**Tmem70 – Transmembrane protein 70, mitochondrial, Mus musculus**

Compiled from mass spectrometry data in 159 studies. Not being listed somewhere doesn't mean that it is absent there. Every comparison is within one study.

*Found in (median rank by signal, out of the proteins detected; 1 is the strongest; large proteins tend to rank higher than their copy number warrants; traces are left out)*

- adipose tissue [#1400 of 6500 (1 study)]
- spinal cord stem cell cultures [#1600 of 7700 (1 study)]
- brown adipose tissue [#1300 of 5300 (6 studies, 1300 to 2500)]
- tibialis anterior muscle [#1100 of 3000 (1 study)]
- IMG microglial cells [#1900 of 8100 (1 study)]
- mIMCD3 cells [#1800 of 5400 (1 study)]
- small intestine epithelium [#1700 of 4900 (1 study)]
- cardiomyocytes [#1600 of 3900 (2 studies, 1100 to 2200)]
- soleus muscle [#1900 of 5000 (3 studies, 1200 to 2700)]
- kidney tubules [#2100 of 6100 (2 studies, 1700 to 2500)]
- subcutaneous adipose tissue [#2600 of 8700 (1 study)]
- left ventricle [#1900 of 4800 (3 studies, 1300 to 2500)]
- skeletal muscle fibers [#1200 of 1800 (1 study)]
- J774A.1 cells [#2300 of 5900 (1 study)]
- right ventricle [#2100 of 4800 (2 studies, 1900 to 2400)]
- hepatocytes [#2100 of 4200 (2 studies, 1300 to 2900)]
- heart [#2200 of 4900 (12 studies, middle half 1800 to 2400)]
- immortalized bone marrow-derived macrophages [#2500 of 6300 (1 study)]
- C2C12 cells [#2600 of 6100 (2 studies, 1000 to 4100)]
- intestinal epithelial cells [#2900 of 7300 (1 study)]
- MEF cells [#2500 of 5100 (1 study)]
- osteoclasts [#2100 of 3500 (1 study)]
- oocytes [#2200 of 3900 (3 studies, 2100 to 2500)]
- visceral adipose tissue [#3300 of 8700 (1 study)]
- gastric epithelial cells [#2400 of 4400 (1 study)]
- hippocampus [#2800 of 6000 (4 studies, 1800 to 4600)]
- MH22a cells [#2900 of 6300 (1 study)]
- ovary [#3300 of 7900 (1 study)]
- primary neurons [#3600 of 9200 (1 study)]
- heart left ventricle [#2700 of 5000 (1 study)]
- cortical neurons [#2900 of 5800 (2 studies, 2700 to 3100)]
- embryonic fibroblasts [#3200 of 6900 (11 studies, middle half 2700 to 4000)]
- BV-2 cells [#3100 of 6200 (3 studies, 2000 to 3500)]
- Neuro-2a cells [#3400 of 7200 (2 studies, 3100 to 3600)]
- intestine [#3500 of 8000 (1 study)]
- pancreatic epithelial cells [#3000 of 5400 (1 study)]
- colon epithelial cells [#3100 of 5800 (2 studies, 2600 to 3600)]
- cardiac outflow tract [#3200 of 6200 (1 study)]
- liver [#3300 of 6600 (21 studies, middle half 2800 to 3900)]
- gastrocnemius muscle [#2800 of 4700 (2 studies, 2600 to 3000)]
- kidney [#3600 of 7400 (7 studies, 2100 to 5700)]
- testis [#3700 of 7800 (2 studies, 3500 to 3900)]
- thymus [#3800 of 7900 (2 studies, 3700 to 3800)]
- skeletal muscle [#2900 of 4600 (3 studies, 2700 to 3000)]
- paw skin [#3600 of 6900 (2 studies, 3300 to 3900)]
- colon [#4400 of 9400 (2 studies, 3500 to 5200)]
- embryonic stem cells [#3200 of 5000 (5 studies, 1300 to 3900)]
- jejunum [#4000 of 7600 (2 studies, 3800 to 4200)]
- pancreatic cancer cells [#3900 of 7100 (1 study)]
- colon (Mus musculus with Citrobacter rodentium) [#3300 of 4700 (1 study)]
- tenocytes [#3800 of 6200 (1 study)]
- splenic red pulp macrophages [#3900 of 6400 (1 study)]
- CD8+ T cells [#4100 of 6800 (7 studies, 3200 to 5100)]
- thoracic aorta [#4400 of 7900 (1 study)]
- bEnd.3 cells [#3700 of 5300 (2 studies, 3500 to 3800)]
- MutuDC cells [#4100 of 6400 (1 study)]
- cerebellum [#4100 of 6500 (2 studies, 3600 to 4500)]
- small cell lung cancer cells [#3800 of 5700 (1 study)]
- brain [#4500 of 7700 (8 studies, middle half 3700 to 5300)]
- NIH-3T3 cells [#4200 of 6800 (1 study)]
- gonadal white adipocytes [#4600 of 7600 (1 study)]
- cytotoxic T cells [#4100 of 6000 (1 study)]
- cortex [#4400 of 6700 (1 study)]
- peritoneal macrophages [#4500 of 6800 (1 study)]
- activated B cells [#5000 of 7800 (2 studies, 4300 to 5700)]
- kidney glomerulus [#5300 of 8800 (1 study)]
- stomach [#5100 of 8000 (2 studies, 4600 to 5600)]
- somites [#5000 of 7500 (1 study)]
- lung [#5600 of 9400 (2 studies)]
- spinal cord macrophages [#5300 of 8400 (1 study)]
- anterior presomitic mesoderm [#5200 of 7500 (1 study)]
- dorsal root ganglion [#5600 of 8800 (2 studies, 4600 to 6700)]
- posterior presomitic mesoderm [#5100 of 7400 (1 study)]
- glomeruli [#6700 of 9700 (1 study)]

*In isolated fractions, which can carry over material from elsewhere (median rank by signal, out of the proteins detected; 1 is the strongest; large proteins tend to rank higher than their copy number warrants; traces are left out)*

- brown adipocytes, mitochondria [#280 of 3200 (1 study)]
- small intestinal epithelial cells, membranes [#410 of 6400 (1 study)]
- heart, mitochondria [#510 of 3000 (1 study)]
- hepatic stellate cells, membranes [#690 of 3900 (1 study)]
- heart, decellularized extracellular matrix [#670 of 2600 (1 study)]
- mesothelial cells, membranes [#1400 of 6000 (1 study)]

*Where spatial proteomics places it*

- mitochondrion [liver]

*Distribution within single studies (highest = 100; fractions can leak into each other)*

- BV-2 cells 100, cultured microglia 25, microglia 15
- heart 100, gonadal adipose tissue 34, brain 27
- fractions of 4T1 cells: motile vesicles 100, blebbisomes 54, 2800 g pellet 12, large extracellular vesicles 2

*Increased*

- CD19+ B cells sorted from lymph nodes of adult C57BL/6 mice; LPS and IL-4 (24 h) vs naive: 4.2× (n=3)
- primary CD4+ T cells from mice transduced with an empty vector; CD3/CD28 activation for 24 h vs non-stimulated, empty vector: 2.6× (n=4)
- primary CD4+ T cells from mice transduced with an empty vector; CD3/CD28 activation for 48 h vs non-stimulated, empty vector: 2.9× (n=4)
- CD8+ T cells from wild-type mice; CD3/CD28 stimulation for 48 h vs not stimulated, Foxk1 knockout: 4.6× (n=4)
- EpCAM+ colonic epithelial cells sorted from distal colon of C57BL/6 mice; CRM12 C. rodentium-attached cells (6 dpi) vs uninfected: 1.6× (n=3)
- mouse embryonic fibroblasts and early iPSC colonies during reprogramming with Yamanaka factors; CYLD-deficient vs wild-type, day 3 of reprogramming: 2.5× (n=3)
- mouse embryonic fibroblasts and early iPSC colonies during reprogramming with Yamanaka factors; CYLD-deficient vs wild-type, day 4 of reprogramming: 2.2× (n=3)
- mouse embryonic fibroblasts and early iPSC colonies during reprogramming with Yamanaka factors; day 3 vs day 0 of reprogramming, CYLD-deficient: 2.9× (n=3)
- immortalized mouse embryonic fibroblasts; Lonp1 siRNA knockdown vs non-targeting siRNA, both in Clpp knockout cells: quantified only in CLPP KO + LONP1 KD (n=3)
- Percoll-purified mitochondria from hearts of mice; Polrmt knockout vs control: 1.8× (n=9)
- Percoll-purified mitochondria from hearts of mice; Mterf4 knockout vs control: 2× (n=4)
- kidney of C57BL/6J mice; 4 weeks vs 1 week of age: 1.6× (n=10)
- ultrapure mitochondria isolated from liver of adult male C57BL/6N mice on a chow diet; IMT vs vehicle, both on a chow diet: 1.7× (n=3)
- liver of mice; liver-specific Lonp1 knockout vs wild type: 3.9× (n=3)
- oocytes isolated from mouse ovaries; postnatal day 5 vs day 2: 1.9× (n=6)
- sorted male germ cells from mouse testis; zygotene vs leptotene spermatocytes: 2.3× (n=3)
- sorted male germ cells from mouse testis; early pachytene vs zygotene spermatocytes: 1.7× (n=3)
- subcutaneous white adipose tissue of male C57BL/6J mice; cold (5 °C) vs thermoneutral (30 °C), 3 weeks: 3× (n=5)

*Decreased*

- single pre-implantation mouse embryos; mTOR inhibitor (5 days) vs normal E4.5: quantified only in E4.5 normal (n=4)
- EpCAM+ colonic epithelial cells sorted from distal colon of C57BL/6 mice; C. rodentium-attached vs non-attached cells, wild-type infection at 6 dpi: 1.6× (n=3)
- cultured early preimplantation embryos of mice; untreated culture for 12 h vs 0 h: 2.5× (n=2)
- mouse embryonic stem cell-derived gastruloids; 48 h vs 0 h: 1.8× (n=3)
- heart tissue of mice; heterozygous Chchd10 mutant knock-in vs wild type: 1.8× (n=4)
- oocytes isolated from mouse ovaries; postnatal day 15 vs day 10: 2.4× (n=6)

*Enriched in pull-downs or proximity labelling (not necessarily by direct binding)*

- anti-DBT immunoprecipitates from heart lysates of mice; DBT antibody IP vs IgG IP, wild-type mice: quantified only in DBT IP WT (n=3)

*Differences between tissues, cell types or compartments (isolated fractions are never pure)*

- extracellular vesicles from mouse 4T1 breast cancer cells; MoVes vs small EVs: quantified only in MoVes (n=3)
- extracellular vesicles from mouse 4T1 breast cancer cells; MoVes vs large EVs: 36× higher (n=3)
- Mus musculus; villi vs crypts, both pair-fed: 2.3× lower (n=7)